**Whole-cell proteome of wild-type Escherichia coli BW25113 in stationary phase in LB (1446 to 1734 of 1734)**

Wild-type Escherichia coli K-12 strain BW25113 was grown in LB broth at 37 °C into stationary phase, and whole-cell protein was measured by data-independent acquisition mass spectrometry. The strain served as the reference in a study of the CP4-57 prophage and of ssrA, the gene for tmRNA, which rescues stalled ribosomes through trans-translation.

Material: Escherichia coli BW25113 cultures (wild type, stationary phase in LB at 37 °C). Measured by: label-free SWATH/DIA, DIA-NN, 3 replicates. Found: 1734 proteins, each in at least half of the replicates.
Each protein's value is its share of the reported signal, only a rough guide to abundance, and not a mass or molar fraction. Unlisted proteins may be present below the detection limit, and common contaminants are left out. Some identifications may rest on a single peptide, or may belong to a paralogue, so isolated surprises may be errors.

* yciA [P0A8Z0]	28 ppm
* uvrD [P03018]	28 ppm
* rsmD [P0ADX9]	27 ppm
* idi [Q46822]	27 ppm
* yqeG [P63340]	27 ppm
* zur [P0AC51]	27 ppm
* ygjH [P42589]	27 ppm, seen in 2 of 3
* queD [P65870]	27 ppm
* pdxA [P19624]	27 ppm
* dnaC [P0AEF0]	27 ppm
* yaaA [P0A8I3]	26 ppm
* yegH [P76389]	26 ppm
* menF [P38051]	26 ppm
* gsk [P0AEW6]	26 ppm
* argR [P0A6D0]	26 ppm, seen in 2 of 3
* cysM [P16703]	26 ppm
* gppA [P25552]	26 ppm
* pldB [P07000]	26 ppm
* ycjF [P0A8R7]	26 ppm
* ycbJ [P0AB03]	26 ppm
* sbcB [P04995]	26 ppm
* yeiR [P33030]	26 ppm
* mpaA [P0ACV6]	25 ppm, seen in 2 of 3
* yacG [P0A8H8]	25 ppm
* mrr [P24202]	25 ppm
* rbsA [P04983]	25 ppm
* rbn [P0A8V0]	25 ppm
* hycI [P0AEV9]	25 ppm
* exbB [P0ABU7]	25 ppm
* dacB [P24228]	25 ppm
* lipB [P60720]	25 ppm
* yqjH [Q46871]	25 ppm
* rlmN [P36979]	25 ppm
* ampC [P00811]	25 ppm
* kdpE [P21866]	24 ppm
* xseA [P04994]	24 ppm
* waaY [P27240]	24 ppm, seen in 2 of 3
* ruvA [P0A809]	24 ppm
* mutS [P23909]	24 ppm
* letB [P76272]	24 ppm
* djlA [P31680]	24 ppm
* dgt [P15723]	24 ppm
* epd [P0A9B6]	24 ppm
* yjgM [P39337]	24 ppm
* hemN [P32131]	24 ppm
* lplA [P32099]	24 ppm
* pdhR [P0ACL9]	24 ppm
* srlE [P56580]	23 ppm, seen in 2 of 3
* entE [P10378]	23 ppm
* ytfB [P39310]	23 ppm, seen in 2 of 3
* anmK [P77570]	23 ppm
* yaiL [P51024]	23 ppm
* rssA [P0AFR0]	23 ppm, seen in 2 of 3
* paeA [P0AE45]	23 ppm
* ybhP [P0AAW1]	23 ppm
* cycA [P0AAE0]	23 ppm
* yidR [P31455]	23 ppm
* folK [P26281]	23 ppm
* nikR [P0A6Z6]	23 ppm
* speC [P21169]	22 ppm
* waaU [P27242]	22 ppm
* ybjS [P75821]	22 ppm
* tmk [P0A720]	22 ppm
* hybO [P69741]	22 ppm
* yehS [P33355]	22 ppm, seen in 2 of 3
* fdhD [P32177]	22 ppm
* malY [P23256]	22 ppm
* waaA [P0AC75]	22 ppm
* mlaE [P64606]	22 ppm
* htpX [P23894]	22 ppm
* deoR [P0ACK5]	22 ppm
* mntR [P0A9F1]	22 ppm
* mdaB [P0AEY5]	22 ppm
* argH [P11447]	22 ppm
* purE [P0AG18]	22 ppm
* lolC [P0ADC3]	22 ppm
* hisH [P60595]	21 ppm
* rssB [P0AEV1]	21 ppm
* metC [P06721]	21 ppm
* hslJ [P52644]	21 ppm
* purT [P33221]	21 ppm
* nagK [P75959]	21 ppm
* yejM [P0AD27]	21 ppm, seen in 2 of 3
* hisD [P06988]	21 ppm
* nanK [P45425]	21 ppm
* menD [P17109]	21 ppm
* nudF [Q93K97]	21 ppm
* mutM [P05523]	21 ppm
* pxpA [P75746]	21 ppm, seen in 2 of 3
* nfo [P0A6C1]	21 ppm
* dgkA [P0ABN1]	21 ppm
* ubiI [P25535]	21 ppm
* cysG [P0AEA8]	21 ppm
* csqR [P32144]	21 ppm, seen in 2 of 3
* ptrB [P24555]	21 ppm
* pcm [P0A7A5]	21 ppm
* rdsA [P37631]	20 ppm
* lpxT [P76445]	20 ppm
* frmB [P51025]	20 ppm
* ratB [P52119]	20 ppm
* dedD [P09549]	20 ppm
* entF [P11454]	20 ppm
* hslR [P0ACG8]	20 ppm, seen in 2 of 3
* hyaA [P69739]	20 ppm
* gltK [P0AER5]	20 ppm
* recR [P0A7H6]	20 ppm
* holC [P28905]	20 ppm
* lysP [P25737]	20 ppm
* yafN [Q47156]	20 ppm, seen in 2 of 3
* ycbB [P22525]	20 ppm
* tus [P16525]	20 ppm, seen in 2 of 3
* allE [P75713]	19 ppm
* narX [P0AFA2]	19 ppm
* uspC [P46888]	19 ppm
* dmsD [P69853]	19 ppm, seen in 2 of 3
* rfbC [P37745]	19 ppm, seen in 2 of 3
* nikA [P33590]	19 ppm
* lolE [P75958]	19 ppm
* trmA [P23003]	19 ppm
* ycjG [P51981]	19 ppm
* ygeR [Q46798]	19 ppm
* hypE [P24193]	19 ppm
* holD [P28632]	19 ppm
* yciC [P21365]	19 ppm
* rsmJ [P68567]	19 ppm
* tyrA [P07023]	19 ppm
* fumD [P0ACX5]	19 ppm
* eptC [P0CB39]	19 ppm, seen in 2 of 3
* gsiA [P75796]	19 ppm, seen in 2 of 3
* yagH [P77713]	19 ppm, seen in 2 of 3
* yhhM [P37615]	19 ppm
* ybcL [P77368]	19 ppm
* cysD [P21156]	19 ppm, seen in 2 of 3
* ygeA [P03813]	18 ppm
* btuR [P0A9H5]	18 ppm
* yqhA [P67244]	18 ppm
* uvrC [P0A8G0]	18 ppm
* yibA [P0ADK6]	18 ppm
* argD [P18335]	18 ppm
* hemD [P09126]	18 ppm
* arsC [P0AB96]	18 ppm, seen in 2 of 3
* entA [P15047]	18 ppm
* sapF [P0AAH8]	18 ppm
* tusA [P0A890]	18 ppm
* syd [P0A8U0]	18 ppm
* tamB [P39321]	18 ppm
* apaH [P05637]	18 ppm
* rimJ [P0A948]	18 ppm
* wecG [P27836]	17 ppm
* amiD [P75820]	17 ppm
* ttcA [P76055]	17 ppm
* ynjB [P76223]	17 ppm
* ybbA [P0A9T8]	17 ppm
* pabC [P28305]	17 ppm
* yqaB [P77475]	17 ppm
* pheP [P24207]	17 ppm, seen in 2 of 3
* ycbZ [P75867]	17 ppm
* metI [P31547]	17 ppm
* yciU [P0A8L7]	17 ppm
* ldcA [P76008]	17 ppm
* rpiR [P0ACS7]	17 ppm
* emrA [P27303]	17 ppm
* fepB [P0AEL6]	17 ppm
* mltB [P41052]	17 ppm
* xylB [P09099]	16 ppm
* yecM [P52007]	16 ppm
* metL [P00562]	16 ppm
* glnD [P27249]	16 ppm
* alaA [P0A959]	16 ppm
* lapA [P0ACV4]	16 ppm
* efeO [P0AB24]	16 ppm, seen in 2 of 3
* dxr [P45568]	16 ppm
* gudD [P0AES2]	16 ppm
* rlmG [P42596]	16 ppm
* narP [P31802]	16 ppm
* garL [P23522]	15 ppm
* priA [P17888]	15 ppm
* rfaH [P0AFW0]	15 ppm
* rsd [P0AFX4]	15 ppm, seen in 2 of 3
* ykgF [P77536]	15 ppm, seen in 2 of 3
* maa [P77791]	15 ppm, seen in 2 of 3
* yigL [P27848]	15 ppm
* yjjU [P39407]	15 ppm
* cspG/cspA [P0A978]	15 ppm
* bioH [P13001]	15 ppm
* gadE [P63204]	15 ppm, seen in 2 of 3
* lpxK [P27300]	14 ppm
* treF [P62601]	14 ppm
* ybjL [P60869]	14 ppm, seen in 2 of 3
* uacR [Q46802]	14 ppm, seen in 2 of 3
* sdhE [P64559]	14 ppm
* rarA [P0AAZ4]	14 ppm
* yoaE [P0AEC0]	14 ppm
* holB [P28631]	14 ppm
* yeaE [P76234]	14 ppm
* bisC [P20099]	14 ppm
* plsX [P27247]	14 ppm, seen in 2 of 3
* srlR [P15082]	14 ppm, seen in 2 of 3
* asnC [P0ACI6]	14 ppm, seen in 2 of 3
* rimL [P13857]	14 ppm
* gltL [P0AAG3]	14 ppm
* ispU [P60472]	14 ppm, seen in 2 of 3
* aroL [P0A6E1]	13 ppm, seen in 2 of 3
* yaiW [P77562]	13 ppm
* truA [P07649]	13 ppm
* aas [P31119]	13 ppm, seen in 2 of 3
* hsdS [P05719]	13 ppm
* yiaJ [P37671]	13 ppm
* cusR [P0ACZ8]	13 ppm
* uvrY [P0AED5]	13 ppm
* metN [P30750]	12 ppm
* diaA [P66817]	12 ppm, seen in 2 of 3
* ybjD [P75828]	12 ppm, seen in 2 of 3
* dsbD [P36655]	12 ppm, seen in 2 of 3
* mnmG [P0A6U3]	12 ppm, seen in 2 of 3
* rlmD [P55135]	12 ppm
* sbp [P0AG78]	12 ppm
* mltG [P28306]	11 ppm, seen in 2 of 3
* yjjJ [P39410]	11 ppm, seen in 2 of 3
* dnaA [P03004]	11 ppm, seen in 2 of 3
* ygbI [P52598]	11 ppm
* glnL [P0AFB5]	11 ppm, seen in 2 of 3
* mrcA [P02918]	11 ppm
* tusB [P45530]	11 ppm
* phoQ [P23837]	11 ppm
* treR [P36673]	11 ppm, seen in 2 of 3
* wecF [P56258]	11 ppm, seen in 2 of 3
* ugpC [P10907]	11 ppm, seen in 2 of 3
* yidQ [P0ADM4]	11 ppm, seen in 2 of 3
* nadK [P0A7B3]	10 ppm, seen in 2 of 3
* hisP [P07109]	10 ppm, seen in 2 of 3
* acpT [P37623]	10 ppm, seen in 2 of 3
* rhlE [P25888]	10 ppm, seen in 2 of 3
* ccp [P37197]	10 ppm, seen in 2 of 3
* cutA [P69488]	9.7 ppm, seen in 2 of 3
* tcdA [Q46927]	9.6 ppm, seen in 2 of 3
* yqaE [P0AE42]	9.6 ppm
* nth [P0AB83]	9.5 ppm, seen in 2 of 3
* thiB [P31550]	9.4 ppm
* gcvA [P0A9F6]	9.4 ppm, seen in 2 of 3
* gltS [P0AER8]	9.2 ppm, seen in 2 of 3
* metB [P00935]	9 ppm, seen in 2 of 3
* kup [P63183]	8.8 ppm
* hisI [P06989]	8.7 ppm
* cyaA [P00936]	8.7 ppm, seen in 2 of 3
* pspF [P37344]	8.7 ppm, seen in 2 of 3
* rbbA [P37624]	8.7 ppm
* gntT [P39835]	8.5 ppm, seen in 2 of 3
* smrA [P76053]	8.5 ppm
* hisA [P10371]	8.5 ppm
* envC [P37690]	8.3 ppm
* yghJ [P0CK95]	8.2 ppm, seen in 2 of 3
* ybgC [P0A8Z3]	8 ppm, seen in 2 of 3
* dctA [P0A830]	8 ppm, seen in 2 of 3
* hybA [P0AAJ8]	7.9 ppm, seen in 2 of 3
* rluF [P32684]	7.9 ppm, seen in 2 of 3
* mhpR [P77569]	7.7 ppm, seen in 2 of 3
* yqgF [P0A8I1]	7.7 ppm, seen in 2 of 3
* glrR [P0AFU4]	7.4 ppm, seen in 2 of 3
* fumB [P14407]	7.2 ppm, seen in 2 of 3
* aroM [P0AE28]	6.9 ppm, seen in 2 of 3
* cytR [P0ACN7]	6.8 ppm, seen in 2 of 3
* mobA [P32173]	6.7 ppm
* napA [P33937]	6.6 ppm
* arsR [P37309]	6.6 ppm
* mdtA [P76397]	6.6 ppm
* zitB [P75757]	6.6 ppm, seen in 2 of 3
* puuD [P76038]	6.4 ppm, seen in 2 of 3
* sfsA [P0A823]	6.4 ppm
* leuC [P0A6A6]	6.2 ppm, seen in 2 of 3
* panE [P0A9J4]	6.1 ppm, seen in 2 of 3
* dsbE [P0AA86]	6 ppm, seen in 2 of 3
* ygiB [P0ADT2]	6 ppm
* secF [P0AG93]	5.7 ppm
* yajI [P46122]	5.7 ppm, seen in 2 of 3
* ggaR [P0ACM5]	5.6 ppm, seen in 2 of 3
* yheU [P67624]	5.4 ppm
* ybfA [P0AAU2]	5.4 ppm, seen in 2 of 3
* pdxY [P77150]	5.4 ppm, seen in 2 of 3
* yeeA [P33011]	5.4 ppm, seen in 2 of 3
* sgcX [P39366]	5.2 ppm, seen in 2 of 3
* purN [P08179]	4.9 ppm, seen in 2 of 3
* dnaT [P0A8J2]	4.3 ppm, seen in 2 of 3
* plsY [P60782]	3.9 ppm, seen in 2 of 3
* dinJ [Q47150]	3.7 ppm, seen in 2 of 3
* ykgG [P77433]	3.5 ppm, seen in 2 of 3
* nupG [P0AFF4]	3.3 ppm, seen in 2 of 3
* fetB [P77307]	3.2 ppm
* ybdG [P0AAT4]	2.3 ppm, seen in 2 of 3